**ZG16B – Zymogen granule protein 16B in Sus scrofa [A0A286ZQK6]**

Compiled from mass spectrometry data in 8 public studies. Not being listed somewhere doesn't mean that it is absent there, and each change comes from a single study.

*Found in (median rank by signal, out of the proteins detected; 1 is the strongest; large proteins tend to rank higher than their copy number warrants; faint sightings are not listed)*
* vocal fold; #170 of 1600 (1 study)
* feces (microbial community with Sus scrofa domesticus); #80 of 160 (1 study)
* stomach fundus; #510 of 2400 (1 study)
* sperm; #540 of 1700 (1 study)
* sperm; #940 of 1500 (2 studies, 700 to 1200)

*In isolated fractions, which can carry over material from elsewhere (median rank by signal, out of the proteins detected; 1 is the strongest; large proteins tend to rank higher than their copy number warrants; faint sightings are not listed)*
* seminal plasma, extracellular vesicles; #96 of 1500 (2 studies, 21 to 170)